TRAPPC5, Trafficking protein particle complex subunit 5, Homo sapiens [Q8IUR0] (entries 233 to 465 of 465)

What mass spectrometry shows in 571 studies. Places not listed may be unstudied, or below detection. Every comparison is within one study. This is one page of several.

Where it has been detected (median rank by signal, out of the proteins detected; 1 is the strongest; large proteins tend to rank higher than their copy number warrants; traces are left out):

- TIG-3 cells; #3400 of 6700 (1 study)
- MRC-5 cells; #3200 of 5900 (1 study)
- HPNE cells; #3000 of 4900 (1 study)
- colorectal tumor; #4200 of 10000 (1 study)
- anterior lens capsule; #3100 of 5500 (1 study)
- HEL cells; #3100 of 5500 (1 study)
- EGI-1 cells; #3200 of 5800 (1 study)
- A549 cells; #3700 of 7500 (10 studies, middle half 3100 to 4100)
- HaCaT cells; #3900 of 8400 (3 studies, 3800 to 4500)
- HCC1937 cells; #2700 of 4100 (1 study)
- EOL-1 cells; #3300 of 5900 (1 study)
- MRC-5 cells (Homo sapiens with Simian adenovirus Y25 with Severe acute respiratory syndrome coronavirus 2); #3300 of 5900 (1 study)
- OCI-AML5 cells; #3300 of 5900 (1 study)
- HAP1 cells; #3600 of 7100 (9 studies, middle half 2700 to 4900)
- A673 cells; #3400 of 6300 (1 study)
- neural stem cells; #4000 of 8400 (2 studies, 2800 to 5200)
- glioma stem cells; #4000 of 8500 (2 studies, 3100 to 4900)
- lung tumor; #3600 of 6800 (2 studies, 3100 to 4100)
- skin-derived mast cells; #2800 of 4100 (1 study)
- MDA-MB-231 cells; #3300 of 5700 (15 studies, middle half 2700 to 3900)
- Huh7 cells (Homo sapiens with Severe acute respiratory syndrome coronavirus 2); #3800 of 7600 (1 study)
- LP-1 cells; #4000 of 8100 (1 study)
- skull bone marrow; #2900 of 4300 (1 study)
- MOLT-4 cells; #3400 of 6100 (1 study)
- hTERT RPE-1 cells; #3900 of 7800 (2 studies, 3700 to 4100)
- Flp-In 293 cells; #3900 of 7700 (1 study)
- SNU-C5 cells; #3900 of 8000 (1 study)
- colon; #2900 of 4400 (3 studies, 2200 to 4200)
- AGS cells; #3200 of 5300 (3 studies, 3000 to 3400)
- HMC3 cells; #4000 of 8200 (1 study)
- dermal lymphatic endothelial cells; #3000 of 4600 (1 study)
- hippocampus; #3200 of 5300 (1 study)
- pluripotent stem cells; #3400 of 5600 (1 study)
- 1BR3-hTERT cells; #3800 of 7400 (1 study)
- OCI-AML2 cells; #3200 of 5200 (2 studies, 2500 to 3900)
- U2OS cells; #4000 of 7800 (6 studies, 2700 to 5100)
- SW480 cells; #4100 of 8200 (4 studies, 1600 to 4300)
- iPSC-derived neuronal cells; #3900 of 7600 (1 study)
- MM6 cells; #3500 of 5900 (1 study)
- PLB-985 cells; #3500 of 5900 (1 study)
- SD-1 cells; #3400 of 5700 (1 study)
- Calu-3 cells; #3900 of 7400 (2 studies, 3200 to 4700)
- PL-21 cells; #3500 of 5700 (1 study)
- LS180 cells; #4800 of 11000 (1 study)
- DAOY cells; #3500 of 5900 (2 studies, 2600 to 4500)
- U-937 cells; #3700 of 6400 (3 studies, 3200 to 4400)
- AsPC-1 cells; #3800 of 6700 (1 study)
- NCI-H292 cells; #3600 of 6000 (1 study)
- ML-2 cells; #3500 of 5800 (1 study)
- SW620 cells; #3900 of 7200 (2 studies, 3100 to 4800)
- iPSC-derived astrocytes; #3800 of 6900 (3 studies, 2700 to 4300)
- A375 cells; #3900 of 7000 (6 studies, 3200 to 4600)
- breast; #3800 of 6600 (2 studies, 3400 to 4100)
- A549-ACE2 cells; #3500 of 5700 (2 studies, 3400 to 3600)
- 1321N1 cells; #4800 of 11000 (1 study)
- LM2 cells; #4000 of 7400 (1 study)
- pancreatic stroma; #3400 of 5300 (1 study)
- NB1 cells; #4300 of 8300 (2 studies, 4000 to 4500)
- ME-1 cells; #3600 of 5800 (1 study)
- intestinal organoid monolayers (Homo sapiens with microbial community); #3700 of 6300 (1 study)
- OVSAHO cells; #3300 of 5000 (1 study)
- colon cancer cells; #3700 of 6100 (1 study)
- A549-ACE2 cells (Homo sapiens with Severe acute respiratory syndrome coronavirus 2); #3800 of 6300 (1 study)
- pericytes (Homo sapiens with Human immunodeficiency virus 1 with Severe acute respiratory syndrome coronavirus 2); #3800 of 6500 (1 study)
- Mono-Mac-6 cells; #3700 of 6000 (1 study)
- U1 cells (Homo sapiens with Human immunodeficiency virus 1); #3800 of 6400 (1 study)
- cancer cell lines; #4000 of 7300 (1 study)
- SW1463 cells; #4400 of 8600 (1 study)
- kidney tubulointerstitium; #3900 of 6800 (1 study)
- peripheral blood leukemia cells; #3600 of 5700 (2 studies, 3500 to 3700)
- HFFF-TERT fibroblasts (Homo sapiens with Human betaherpesvirus 5); #4000 of 7000 (2 studies, 3800 to 4200)
- midbrain organoids; #3800 of 6300 (1 study)
- HEK293 Flp-In cells; #4400 of 8400 (1 study)
- enteroids; #3800 of 6300 (1 study)
- U-87 MG cells; #4200 of 7900 (2 studies, 3600 to 4900)
- HFFF-TERT fibroblasts (Homo sapiens with human cytomegalovirus); #4100 of 7300 (1 study)
- ovarian tumor; #4300 of 8100 (2 studies, 4300 to 4400)
- organotypic epidermis; #3900 of 6700 (1 study)
- naive T cells; #3500 of 5400 (1 study)
- CA1 region of hippocampus; #3500 of 5300 (1 study)
- KM12 cells; #4000 of 6700 (1 study)
- pericytes (Homo sapiens with Severe acute respiratory syndrome coronavirus 2); #3900 of 6500 (1 study)
- COR-L24 cells; #4500 of 8500 (1 study)
- SH-SY5Y cells; #4300 of 8000 (8 studies, middle half 3600 to 4600)
- iPSC-derived neural cells; #4400 of 8300 (1 study)
- N/TERT-1 keratinocytes; #4000 of 6900 (1 study)
- H4 cells; #3500 of 5100 (1 study)
- ovarian clear cell carcinoma cells; #3800 of 6100 (1 study)
- cultured adipocytes; #3800 of 6000 (1 study)
- KG-1a cells; #3800 of 6000 (1 study)
- DU145 cells; #3900 of 6200 (2 studies, 3300 to 4400)
- RS4;11 cells; #3800 of 5800 (1 study)
- kidney cortex; #3900 of 6200 (1 study)
- CD4+CCR6- T cells; #3500 of 5000 (1 study)
- LS1034 cells; #4400 of 7900 (1 study)
- exocrine pancreas parenchyma; #3800 of 5900 (1 study)
- cultured breast cell line; #4100 of 6900 (1 study)
- PNT1A cells; #3600 of 5300 (1 study)
- SIG-M5 cells; #3800 of 5800 (1 study)
- KG-1 cells; #3900 of 6000 (1 study)
- VCaP cells; #3900 of 6300 (2 studies, 3800 to 4100)
- HepG2 cells; #4500 of 8200 (6 studies, 3900 to 5000)
- BT-20 cells; #4500 of 8100 (1 study)
- kidney tubular epithelial cells; #4800 of 9200 (1 study)
- HFFF-TERT fibroblasts (Homo sapiens with Vaccinia virus); #4200 of 6900 (2 studies, 3100 to 5200)
- OCI-Ly1 cells; #4400 of 7900 (1 study)
- HaCaT cells (Homo sapiens with Human alphaherpesvirus 1); #3800 of 5800 (1 study)
- brain organoids (Homo sapiens with Oropouche virus); #3600 of 5200 (1 study)
- DKFZ-BT66 cells; #3800 of 5700 (1 study)
- cervical squamous cell carcinoma cells; #4000 of 6300 (1 study)
- HFFF-TERT fibroblasts; #4200 of 6900 (2 studies, 3100 to 5200)
- fibroblasts (Homo sapiens with Human betaherpesvirus 5); #4200 of 6900 (1 study)
- choroid plexus organoids; #4000 of 6300 (1 study)
- memory T cells; #3700 of 5500 (1 study)
- iPSC-derived cardiac cells; #4200 of 6800 (1 study)
- glioblastoma cells; #4300 of 7200 (3 studies, 2700 to 4900)
- MFM223 and MDA-MB-231 cells; #4200 of 6900 (1 study)
- NB4 cells; #3900 of 6000 (1 study)
- KM12C cells; #4200 of 6800 (1 study)
- prefrontal cortex; #4700 of 8500 (1 study)
- right atrium; #3700 of 5300 (1 study)
- tumor pericytes; #3800 of 5600 (1 study)
- OVCAR-8 cells; #4200 of 6600 (1 study)
- A549 cells (Homo sapiens with Simian adenovirus Y25 with Severe acute respiratory syndrome coronavirus 2); #4100 of 6400 (1 study)
- MEL202 R625G-DEG cells; #4600 of 7900 (1 study)
- pancreatic tumor; #4700 of 8200 (2 studies, 3400 to 6000)
- OE33 cells; #3800 of 5500 (1 study)
- left ventricle; #4200 of 6700 (2 studies, 4200 to 4300)
- CD4+ T cells; #4600 of 7700 (2 studies, 4200 to 4900)
- SKOV3-IP1 cells; #4100 of 6300 (1 study)
- TEX cells; #4300 of 6800 (1 study)
- testis; #4000 of 5700 (1 study)
- hESC-derived organoids; #4400 of 7200 (1 study)
- PSN1 cells; #4900 of 8900 (1 study)
- WM239A cells; #4400 of 7200 (1 study)
- cerebral organoids; #4300 of 6800 (2 studies, 4200 to 4400)
- bone marrow plasma cells; #4100 of 5900 (1 study)
- A549-hACE2 cells; #4300 of 6700 (1 study)
- NALM-6 cells; #4800 of 8100 (1 study)
- LS174T cells; #4100 of 6000 (1 study)
- A-498 cells; #4600 of 7400 (1 study)
- LNCaP AI cells; #4400 of 6700 (1 study)
- valve interstitial cells; #4600 of 7600 (1 study)
- Caco-2 cells; #4600 of 7400 (1 study)
- iPSC-derived astrocytes (Homo sapiens with JC polyomavirus); #4600 of 7600 (1 study)
- lentoid bodies; #5000 of 8700 (1 study)
- MDA-MB-468 cells; #4400 of 6700 (3 studies, 2300 to 4700)
- A549-hACE2 cells (Homo sapiens with Severe acute respiratory syndrome coronavirus 2); #4400 of 6700 (1 study)
- myocardium; #4200 of 6000 (1 study)
- foreskin fibroblasts; #4600 of 7200 (1 study)
- Ewing sarcoma cells; #4700 of 7300 (1 study)
- Caco-2 cells (Homo sapiens with Severe acute respiratory syndrome coronavirus 2); #4700 of 7400 (1 study)
- K029A cells; #4500 of 6600 (1 study)
- KYSE-270 cells; #5100 of 8300 (1 study)
- MCF7 and T47D cells; #4800 of 7400 (1 study)
- GSC456 glioblastoma stem cells; #4700 of 7000 (1 study)
- patient-derived tumoroids; #4600 of 6600 (1 study)
- BE(2)-C cells; #5000 of 7400 (1 study)
- head and neck squamous cell carcinoma tumor; #5500 of 9200 (1 study)
- embryoid bodies; #6200 of 9500 (1 study)

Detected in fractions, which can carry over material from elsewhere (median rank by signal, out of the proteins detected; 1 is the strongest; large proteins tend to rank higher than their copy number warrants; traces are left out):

- IMR-90 cells, soluble fraction; #1400 of 7100 (1 study)
- iPSC-derived cardiac fibroblast matrix, decellularized extracellular matrix; #1600 of 5700 (1 study)

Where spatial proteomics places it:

- dense cytosol (UniProt gives Golgi and endoplasmic reticulum); MRC-5 cells, fibroblasts
- cytosol, including cytoskeleton (UniProt gives Golgi and endoplasmic reticulum); HCC827 cells, U251 cells

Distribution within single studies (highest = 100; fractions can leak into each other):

- MDA-MB-157 cells 100, HCC1419 cells 70, CAL-51 cells 66, SUM149PT cells 63, down to BT-20 cells 52
- HCC2157 cells 100, MDA-MB-468 cells 72, BT-549 cells 71, MDA-MB-231 cells 68, down to HCC1937 cells 50
- foreskin fibroblasts 100, embryoid bodies 58, embryonic stem cells 52
- MM1 cells 100, SET-2 cells 99, SKM-1 cells 99, UT-7 cells 97, down to HEL92.1.7 cells 43
- SH-4 cells 100, G-361 cells 90, SK-MEL-3 cells 75, SK-MEL-1 cells 72, down to RPMI-7951 cells 48
- TT cells 100, COR-L24 cells 70, KYSE-270 cells 39, SU.86.86 cells 26
- SNU-387 cells 100, PH5CH hepatocytes 97, HLE cells 81, HLF cells 76, down to HepG2 cells 29
- PH5CM-LTb1 cells 100, PH5CH-LTm cells 92, SNU-387 cells 74, PH5CH cells 72, down to HepG2 cells 21
- fractions of neural stem cells: cytosol 100, whole 79, nucleus 35
- fractions of MDA-MB-231 cells: large extracellular vesicles 100, blebbisomes 59, motile vesicles 53, small extracellular vesicles 35

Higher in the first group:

- osteogenic induction for 14 days vs growth medium (day 0), mock control cells — human ASC/TERT1 adipose-derived mesenchymal stem cells carrying an empty vector — 2.8× (n=3)
- cortical organoids (IDMA medium) vs undifferentiated iPSCs — 10-week cortical organoids differentiated from human induced pluripotent stem cells vs human induced pluripotent stem cells (UCLiOO017-A-1 line) — quantified only in IDMA organoid (n=3)
- cortical organoids (BrainPhys medium) vs undifferentiated iPSCs — 10-week cortical organoids differentiated from human induced pluripotent stem cells vs human induced pluripotent stem cells (UCLiOO017-A-1 line) — quantified only in BrainPhys organoid (n=3)
- heat shock vs control — crude chromatin fraction of human HEK293 cells — 3.6× (n=3)
- heat shock followed by recovery vs control — crude chromatin fraction of human HEK293 cells — 3.1× (n=3)
- HBO1 overexpression vs empty vector — human HEK293T cells — quantified only in HBO1 overexpression (n=3)
- Inflachromene (5 days) vs untreated — proliferative early-passage human IMR90 lung fibroblasts — 1.5× (n=3)
- induced hepatocytes vs iPSCs, both control — induced hepatocytes differentiated from human iPSCs in culture vs human induced pluripotent stem cells — 2.4× (n=5)
- formalin-fixed paraffin-embedded vs fresh frozen preservation — WHO grade I meningioma tumour tissue from patients — 2.7× (n=8)
- PC3 prostate cancer cells vs benign RWPE-1 cells, both in MEM — human PC3 prostate cancer cells vs human RWPE-1 benign prostate epithelial cells — 1.7× (n=3)
- retinoic acid (7 days) vs vehicle — human SH-SY5Y neuroblastoma cells — quantified only in RA 7 d (n=3)
- retinoic acid in 10% FBS for 6 days vs undifferentiated — human SH-SY5Y neuroblastoma cells — 3.3× (n=3)
- retinoic acid then retinoic acid plus TPA in 10% FBS for 6 days vs undifferentiated — human SH-SY5Y neuroblastoma cells — 3.2× (n=3)
- retinoic acid in 3% FBS for 6 days vs undifferentiated — human SH-SY5Y neuroblastoma cells — 3.3× (n=3)
- retinoic acid then retinoic acid plus TPA in 3% FBS for 6 days vs undifferentiated — human SH-SY5Y neuroblastoma cells — 3.2× (n=3)
- periprosthetic joint infection vs non-infectious arthroplasty failure — sonicate fluid from arthroplasty components removed at revision surgery from people — 2× (n=24)

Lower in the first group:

- gemcitabine (20 nM, 24 h) vs untreated — human A375 melanoma cells — 2× (n=3)
- vemurafenib (24 h) vs untreated — human A375 melanoma cells — 1.6× (n=3)
- CR-1-31-B (10 nM, 36 h) vs DMSO — human A375 melanoma cells — 2× (n=4)
- CR-1-31-B (10 nM, 36 h) vs DMSO — BRAF-inhibitor-resistant human A375R melanoma cells selected with PLX4032 — 2.2× (n=4)
- DZNep vs vehicle, mock-infected — human A549-ACE2 cells — quantified only in mock vehicle (n=4)
- MRPS27 knockout vs wild type — human HEK293 cells — 1.9× (n=4)
- MRPS31 knockout vs wild type — human HEK293 cells — 1.8× (n=4)
- BI03058451 (1 µM, 24 h) vs DMSO — human HEK293 cells — 1.6× (n=3)
- cycloheximide (100 µg/ml, 24 h) vs DMSO — human HEK293 cells — 1.6× (n=3)
- CC-885 (1 µM, 24 h) vs DMSO — human HEK293 cells — 1.6× (n=3)
- cPDS vs untreated — human HEK293T cells — 1.7× (n=5)
- MVA infection (18 h) vs mock-infected — human HFFF-TERT telomerase-immortalised foreskin fibroblasts — 1.4× (n=2)
- MVA infection with cytosine arabinoside (18 h) vs mock-infected — human HFFF-TERT telomerase-immortalised foreskin fibroblasts — 1.4× (n=2)
- differentiation time point 10 vs time point 1 — human iPSC-derived NGN2-induced glutamatergic neurons — 4.2× (n=2)
- day 1 vs day 0 of doxycycline-induced NGN3 differentiation — human NGN3-inducible iPSC-derived neurons (NGN3m line) differentiated in culture — 1.6× (n=3)
- RNF19B activation vs non-targeting control, both after CTL019 CAR-T cells — human JeKo-1 mantle cell lymphoma cells with CRISPR activation — 1.6× (n=3)
- chronic BRAF-inhibitor resistant vs parental, both DMSO-treated — human K029A melanoma cells — 1.9× (n=3)
- differentiation day 3 (72 h) vs proliferating myoblasts (day -1) — immortalized human KM155C25 skeletal muscle satellite cells — 1.3× (n=3)
- differentiation day 4 (96 h) vs proliferating myoblasts (day -1) — immortalized human KM155C25 skeletal muscle satellite cells — 1.4× (n=3)
- compound T (48 h) vs DMSO — human LNCaP cells — 1.7× (n=3)
- PMA vs untreated — human MO3.13 oligodendroglial cell line — 1.6× (n=3)
- cisplatin-induced drug-resistant cells vs parental — single human PC3 prostate cancer cells — 1.7× (n=72)
- MPP8 knockout vs non-targeting control — human SK-N-BE2 neuroblastoma cells expressing Cas9 — quantified only in NTC control (n=3)
- SW620 vs SW480 cells — human SW620 colorectal adenocarcinoma cells vs human SW480 colorectal adenocarcinoma cells — 1.4× (n=3)
- temozolomide for 6 days vs untreated — human U251 glioblastoma cells under continuous temozolomide treatment — 2.3× (n=5)
- reconditioning with whole blood vs decellularized — tissue-engineered human veins — 1.4× (n=15)

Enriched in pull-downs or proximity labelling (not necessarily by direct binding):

- anti-PP1 pull-down vs control IgG, mock-infected, 4 h — co-immunoprecipitates from human foreskin fibroblasts (HFF) — quantified only in PP1 mock 4 h (n=3)
- anti-PP1 pull-down vs control IgG, mock-infected, 96 h — co-immunoprecipitates from human foreskin fibroblasts (HFF) — quantified only in PP1 mock 96 h (n=3)
- anti-CCT3 IP vs mock IgG IP, nuclear fraction — pull-downs from the nuclear fraction of DSP-crosslinked human HEK293-F cells — quantified only in nucleus CCT3 (n=4)
- Flag-CDR1 pull-down vs parental cell pull-down — anti-FLAG pull-downs from human HEK293T cells expressing Flag-CDR1 vs anti-FLAG pull-downs from parental human HEK293T cells — quantified only in CDR1 bait (n=3)
- BioID-Myc-EYA4 pull-down vs BioID-Myc alone — streptavidin pull-downs of biotinylated proteins from human HEK293T cells expressing BioID-Myc constructs — 4.6× (n=4)
- lysosomal APEX2 (LAMP1) vs cytosolic APEX2 (NES) — streptavidin pull-downs of APEX2-biotinylated proteins from human HEK293T cells — 3× (n=3)

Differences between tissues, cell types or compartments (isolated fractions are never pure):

- late vs early endosomes, infected without amphotericin B — Homo sapiens A549 cells — 1.6× lower (n=3)
- nucleus vs cytosol, resting cells — Homo sapiens CD4+ T cells — 2.8× lower (n=3)
- membrane/organelle fraction vs cytosol, resting cells — Homo sapiens CD4+ T cells — 2× lower (n=3)
- foreskin fibroblasts vs HS980 embryonic stem cells — Homo sapiens — 1.9× higher (n=3)
- nuclear fraction vs cytoplasmic fraction — Homo sapiens HEK293F cells — 1.7× lower (n=4)
- microsomes vs cell lysate — human HEK293T cells expressing cleavable epitope-tagged REEP5 — 1.6× lower (n=3)
- microsomes vs cell lysate — human HEK293T cells expressing cleavable epitope-tagged SEC61b — 1.5× lower (n=3)
- HepG2 cells vs PH5CH hepatocytes — Homo sapiens — 3.2× lower (n=3)
- nucleus vs whole cell input — human neural stem cells — 2.1× lower (n=4)
- nucleus vs cytosol — human neural stem cells — 2.8× lower (n=4)
- RKO cells vs iPSCs — Homo sapiens — 1.6× higher (n=3)